Title: Chlorocebus sabaeus VPS37B subunit of ESCRT-I (VPS37B)

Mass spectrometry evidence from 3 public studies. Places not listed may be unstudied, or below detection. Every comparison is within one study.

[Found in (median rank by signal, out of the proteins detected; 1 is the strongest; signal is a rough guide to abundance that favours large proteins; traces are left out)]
• Vero E6 cells (Chlorocebus sabaeus with Severe acute respiratory syndrome coronavirus 2): no. 2200 of 5200 (2 studies, 1300 to 3100)
• COS-7 cells: no. 3300 of 7900 (1 study)
• Vero E6 cells: no. 3300 of 6100 (1 study)